Trypanosoma brucei Tb927.11.9050 – p21-C-terminal region-binding protein, putative

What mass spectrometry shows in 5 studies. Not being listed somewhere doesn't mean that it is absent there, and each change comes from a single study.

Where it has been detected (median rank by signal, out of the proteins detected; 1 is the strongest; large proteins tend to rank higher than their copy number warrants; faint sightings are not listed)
- cultured cells	no. 1300 of 3700 (3 studies, 1000 to 1900)
- bloodstream form	no. 1800 of 3900 (1 study)

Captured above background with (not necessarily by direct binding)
- eYFP-MVP1 pull-down vs untagged parental control, Brij-36 low salt — anti-GFP pull-downs from procyclic-form Trypanosoma brucei brucei cells — 2.2x (n=3)
- eYFP-MVP1 pull-down vs untagged parental control, Triton X-100 low salt — anti-GFP pull-downs from procyclic-form Trypanosoma brucei brucei cells — quantified only in eYFP-MVP1 (n=3)